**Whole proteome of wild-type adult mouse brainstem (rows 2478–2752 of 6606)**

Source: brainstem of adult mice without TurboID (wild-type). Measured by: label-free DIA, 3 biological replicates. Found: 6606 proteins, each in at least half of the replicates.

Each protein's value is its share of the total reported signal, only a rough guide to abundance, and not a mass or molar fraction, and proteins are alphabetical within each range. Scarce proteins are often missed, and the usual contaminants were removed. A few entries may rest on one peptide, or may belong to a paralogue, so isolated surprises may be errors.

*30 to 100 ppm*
Gene	Description
Abhd11	sn-1-specific diacylglycerol lipase ABHD11
Atrx	Transcriptional regulator ATRX
Btf3	Transcription factor BTF3
Camsap1	Calmodulin-regulated spectrin-associated protein 1
Cep170	Centrosomal protein of 170 kDa
Chrnb3	Neuronal acetylcholine receptor subunit beta-3
Cisd2	CDGSH iron-sulfur domain-containing protein 2
Dctn5	Dynactin subunit 5
Dctn6	Dynactin subunit 6
Emc8	ER membrane protein complex subunit 8
Fmn2	Formin-2
Gabrg2	Gamma-aminobutyric acid receptor subunit gamma-2
Hebp2	Heme-binding protein 2
Itfg1	T-cell immunomodulatory protein
Lama1	Laminin subunit alpha-1
Map1s	Microtubule-associated protein 1S
Morc4	MORC family CW-type zinc finger protein 4
Mrpl41	Large ribosomal subunit protein mL41
Ndfip1	NEDD4 family-interacting protein 1
Nid2	Nidogen-2
Nsun2	RNA cytosine C(5)-methyltransferase NSUN2
Paip1	Polyadenylate-binding protein-interacting protein 1
Pam16	Mitochondrial import inner membrane translocase subunit TIM16
Pcsk2	Neuroendocrine convertase 2
Pcyox1l	Prenylcysteine oxidase 1-like
Plekhf1	Pleckstrin homology domain-containing family F member 1
Plxnb2	Plexin-B2
Ppih	Peptidyl-prolyl cis-trans isomerase H
Ppm1m	Protein phosphatase 1M
Ppp1r1b	Protein phosphatase 1 regulatory subunit 1B
Prpsap1	Phosphoribosyl pyrophosphate synthase-associated protein 1
Psme3	Proteasome activator complex subunit 3
Rab23	Ras-related protein Rab-23
Rab31	Ras-related protein Rab-31
Rap1gap2	Rap1 GTPase-activating protein 2
Rer1	Protein RER1
Rnf214	RING finger protein 214
Scn2a	Sodium channel protein type 2 subunit alpha
Sde2	Splicing regulator SDE2
Serinc1	Serine incorporator 1
Slc38a2	Sodium-coupled neutral amino acid symporter 2
Snx30	Sorting nexin-30
Thsd7a	Thrombospondin type-1 domain-containing protein 7A
Tm9sf2	Transmembrane 9 superfamily member 2
Tpmt	Thiopurine S-methyltransferase
Ube2r2	Ubiquitin-conjugating enzyme E2 R2
Vps11	Vacuolar protein sorting-associated protein 11 homolog
Zfyve1	Zinc finger FYVE domain-containing protein 1

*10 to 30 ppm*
Gene	Description
Abcb9	ABC-type oligopeptide transporter ABCB9
Abce1	ATP-binding cassette sub-family E member 1
Abhd3	Phospholipase ABHD3
Abracl	Costars family protein ABRACL
Abtb3	Ankyrin repeat- and BTB/POZ domain-containing protein 3
Acad11	Acyl-CoA dehydrogenase family member 11
Actl6a	Actin-like protein 6A
Adam10	Disintegrin and metalloproteinase domain-containing protein 10
Adam33	Disintegrin and metalloproteinase domain-containing protein 33
Adcyap1r1	Pituitary adenylate cyclase-activating polypeptide type I receptor
Agpat1	1-acyl-sn-glycerol-3-phosphate acyltransferase alpha
Akap8l	A-kinase anchor protein 8-like
Aldh3b1	Aldehyde dehydrogenase family 3 member B1
Ankfy1	Rabankyrin-5
Ankrd13a	Ankyrin repeat domain-containing protein 13A
Anxa11	Annexin A11
Anxa4	Annexin A4
Api5	Apoptosis inhibitor 5
Appl2	DCC-interacting protein 13-beta
Arhgap21	Rho GTPase-activating protein 21
Arhgap5	Rho GTPase-activating protein 5
Arhgef9	Rho guanine nucleotide exchange factor 9
Arl2	ADP-ribosylation factor-like protein 2
Arl6	ADP-ribosylation factor-like protein 6
Armc6	Armadillo repeat-containing protein 6
Arsb	Arylsulfatase B
Atg2a	Autophagy-related protein 2 homolog A
Atoh8	Transcription factor Atoh8
Atp1a4	Sodium/potassium-transporting ATPase subunit alpha-4
Atp8a2	Phospholipid-transporting ATPase IB
Baiap3	BAI1-associated protein 3
Bcl2l1	Bcl-2-like protein 1
Bnip1	Vesicle transport protein SEC20
C1qc	Complement C1q subcomponent subunit C
Cables2	CDK5 and ABL1 enzyme substrate 2
Camsap3	Calmodulin-regulated spectrin-associated protein 3
Cbr3	Carbonyl reductase [NADPH] 3
Ccdc22	Coiled-coil domain-containing protein 22
Ccs	Copper chaperone for superoxide dismutase
Cdc42bpb	Serine/threonine-protein kinase MRCK beta
Cdk5rap3	CDK5 regulatory subunit-associated protein 3
Cdr2l	Cerebellar degeneration-related protein 2-like
Chmp6	Charged multivesicular body protein 6
Chpt1	Cholinephosphotransferase 1
Clec2l	C-type lectin domain family 2 member L
Clpb	Mitochondrial disaggregase
Cntnap5a	Contactin-associated protein like 5-1
Col4a1	Collagen alpha-1(IV) chain
Cpsf6	Cleavage and polyadenylation specificity factor subunit 6
Crip1	Cysteine-rich protein 1
Csnk1d	Casein kinase I isoform delta
Ctu1	Cytoplasmic tRNA 2-thiolation protein 1
Cyld	Ubiquitin carboxyl-terminal hydrolase CYLD
Daam2	Disheveled-associated activator of morphogenesis 2
Dctn3	Dynactin subunit 3
Ddc	Aromatic-L-amino-acid decarboxylase
Dffa	DNA fragmentation factor subunit alpha
Dhrs7b	Dehydrogenase/reductase SDR family member 7B
Dnajb4	DnaJ homolog subfamily B member 4
Dpp8	Dipeptidyl peptidase 8
Edc3	Enhancer of mRNA-decapping protein 3
Edc4	Enhancer of mRNA-decapping protein 4
Efnb3	Ephrin-B3
Eif6	Eukaryotic translation initiation factor 6
Elmod1	ELMO domain-containing protein 1
Emc1	ER membrane protein complex subunit 1
Emc2	ER membrane protein complex subunit 2
Emc7	Endoplasmic reticulum membrane protein complex subunit 7
Eps15	Epidermal growth factor receptor substrate 15
Exoc2	Exocyst complex component 2
Exoc7	Exocyst complex component 7
Exoc8	Exocyst complex component 8
Faim2	Protein lifeguard 2
FAM120A	Constitutive coactivator of PPAR-gamma-like protein 1
Fam210a	Protein FAM210A
Fam234a	Protein FAM234A
Fermt2	Fermitin family homolog 2
Flad1	FAD synthase
Gak	Cyclin-G-associated kinase
Gas7	Growth arrest-specific protein 7
Gcc2	GRIP and coiled-coil domain-containing protein 2
Gfra2	GDNF family receptor alpha-2
Gng5	Guanine nucleotide-binding protein G(I)/G(S)/G(O) subunit gamma-5
Gnpat	Dihydroxyacetone phosphate acyltransferase
Golga7	Golgin subfamily A member 7
Gorasp2	Golgi reassembly-stacking protein 2
Gria4	Glutamate receptor 4
Gucy1a1	Guanylate cyclase soluble subunit alpha-1
Habp4	Intracellular hyaluronan-binding protein 4
Haghl	Hydroxyacylglutathione hydrolase-like protein
Hes1	Transcription factor HES-1
Hhatl	Protein-cysteine N-palmitoyltransferase HHAT-like protein
Hnmt	Histamine N-methyltransferase
Hook3	Protein Hook homolog 3
Hpf1	Histone PARylation factor 1
Ighm	Immunoglobulin heavy constant mu
Igsf9b	Protein turtle homolog B
Il34	Interleukin-34
Impdh2	Inosine-5'-monophosphate dehydrogenase 2
Ipo4	Importin-4
Itgb8	Integrin beta-8
Itih3	Inter-alpha-trypsin inhibitor heavy chain H3
Jaml	Junctional adhesion molecule-like
Jtb	Protein JTB
Kpna4	Importin subunit alpha-3
Kyat3	Kynurenine--oxoglutarate transaminase 3
Larp1	La-related protein 1
Lbr	Delta(14)-sterol reductase LBR
Lgmn	Legumain
Limk1	LIM domain kinase 1
Lpgat1	Acyl-CoA:lysophosphatidylglycerol acyltransferase 1
Lrrc4b	Leucine-rich repeat-containing protein 4B
Lsm2	U6 snRNA-associated Sm-like protein LSm2
Lztfl1	Leucine zipper transcription factor-like protein 1
Madd	MAP kinase-activating death domain protein
Man2a2	Alpha-mannosidase 2x
Map2k6	Dual specificity mitogen-activated protein kinase kinase 6
Mast1	Microtubule-associated serine/threonine-protein kinase 1
Mbnl2	Muscleblind-like protein 2
Mesd	LRP chaperone MESD
Mettl26	Methyltransferase-like 26
Msi2	RNA-binding protein Musashi homolog 2
Mtmr1	Phosphatidylinositol-3-phosphate phosphatase MTMR1
Mycbp	c-Myc-binding protein
Myo1e	Unconventional myosin-Ie
Nasp	Nuclear autoantigenic sperm protein
Nat8l	N-acetylaspartate synthetase
Ncln	BOS complex subunit NCLN
Nipsnap3b	Protein NipSnap homolog 3B
Noa1	Nitric oxide-associated protein 1
Npy6r	Neuropeptide Y receptor type 6
Nrdc	Nardilysin
Nrxn2	
Nt5c2	Cytosolic purine 5'-nucleotidase
Nudt10/Nudt11	Diphosphoinositol polyphosphate phosphohydrolase 3-alpha
Nuggc	Nuclear GTPase SLIP-GC
Pacs2	Phosphofurin acidic cluster sorting protein 2
Paip2	Polyadenylate-binding protein-interacting protein 2
Pdpk1	3-phosphoinositide-dependent protein kinase 1
Pgam2	Phosphoglycerate mutase 2
Phldb2	Pleckstrin homology-like domain family B member 2
Pik3r4	Phosphoinositide 3-kinase regulatory subunit 4
Pitpnb	Phosphatidylinositol transfer protein beta isoform
Pla2g15	Lysosomal phospholipase A and acyltransferase
Plaat3	Phospholipase A and acyltransferase 3
Plekha6	Pleckstrin homology domain-containing family A member 6
Pnn	Pinin
Pnpla6	Patatin-like phospholipase domain-containing protein 6
Pon2	Serum paraoxonase/arylesterase 2
Prickle2	Prickle-like protein 2
Prkce	Protein kinase C epsilon type
Ptp4a2	Protein tyrosine phosphatase type IVA 2
Ptpdc1	Protein tyrosine phosphatase domain-containing protein 1
Pts	6-pyruvoyl tetrahydrobiopterin synthase
Rab27b	Ras-related protein Rab-27B
Rab3b	Ras-related protein Rab-3B
Rabl6	Rab-like protein 6
Ralgapa1	Ral GTPase-activating protein subunit alpha-1
Raly	RNA-binding protein Raly
Ranbp2	E3 SUMO-protein ligase RanBP2
Rbm26	RNA-binding protein 26
Rbm3	RNA-binding protein 3
Rbm8a	RNA-binding protein 8A
Rbp1	Retinol-binding protein 1
Reep1	Receptor expression-enhancing protein 1
Rftn2	Raftlin-2
Rhd	Blood group Rh(D) polypeptide
Rims3	Regulating synaptic membrane exocytosis protein 3
Rps6ka1	Ribosomal protein S6 kinase alpha-1
Rras2	Ras-related protein R-Ras2
S100a16	Protein S100-A16
Sash1	SAM and SH3 domain-containing protein 1
Sdc4	Syndecan-4
Serinc3	Serine incorporator 3
Serinc5	Serine incorporator 5
Serpina1e	Alpha-1-antitrypsin 1-5
Sestd1	SEC14 domain and spectrin repeat-containing protein 1
Six6os1	Protein SIX6OS1
Skic8	Superkiller complex protein 8
Slc20a2	Sodium-dependent phosphate transporter 2
Slc27a1	Long-chain fatty acid transport protein 1
Slc39a10	Zinc transporter ZIP10
Slc7a10	Asc-type amino acid transporter 1
Slk	STE20-like serine/threonine-protein kinase
Smyd2	N-lysine methyltransferase SMYD2
Snrnp70	U1 small nuclear ribonucleoprotein 70 kDa
Spcs1	Signal peptidase complex subunit 1
Specc1	Cytospin-B
Spmip7	Protein SPMIP7
Srgap3	SLIT-ROBO Rho GTPase-activating protein 3
Ss18l1	Calcium-responsive transactivator
Stard10	START domain-containing protein 10
Stt3a	Dolichyl-diphosphooligosaccharide--protein glycosyltransferase subunit STT3A
Stx4	Syntaxin-4
Tbc1d24	TBC1 domain family member 24
Thtpa	Thiamine-triphosphatase
Tm9sf3	Transmembrane 9 superfamily member 3
Tma7	Translation machinery-associated protein 7
Tmco1	Calcium load-activated calcium channel
Tmed4	Transmembrane emp24 domain-containing protein 4
Tmed9	Transmembrane emp24 domain-containing protein 9
Tmem235	Transmembrane protein 235
Tmem41a	Transmembrane protein 41A
Tmem43	Transmembrane protein 43
Tmsb10	Thymosin beta-10
Tmx1	Thioredoxin-related transmembrane protein 1
Tnks1bp1	182 kDa tankyrase-1-binding protein
Tomm40l	Mitochondrial import receptor subunit TOM40B
Trappc4	Trafficking protein particle complex subunit 4
Tsg101	Tumor susceptibility gene 101 protein
Ttyh2	Protein tweety homolog 2
Tubg2	Tubulin gamma-2 chain
Ubxn7	UBX domain-containing protein 7
Uck1	Uridine-cytidine kinase 1
Uprt	Uracil phosphoribosyltransferase homolog
Usp46	Ubiquitin carboxyl-terminal hydrolase 46
Vamp3	Vesicle-associated membrane protein 3
Vma21	Vacuolar ATPase assembly integral membrane protein Vma21
Vps13a	Intermembrane lipid transfer protein VPS13A
Vps36	Vacuolar protein-sorting-associated protein 36
Wdr77	Methylosome protein WDR77
Wwox	WW domain-containing oxidoreductase
Zc3h6	Zinc finger CCCH domain-containing protein 6
Zfand2b	AN1-type zinc finger protein 2B
Znf207	BUB3-interacting and GLEBS motif-containing protein ZNF207
Znf638	Zinc finger protein 638
Zyx	Zyxin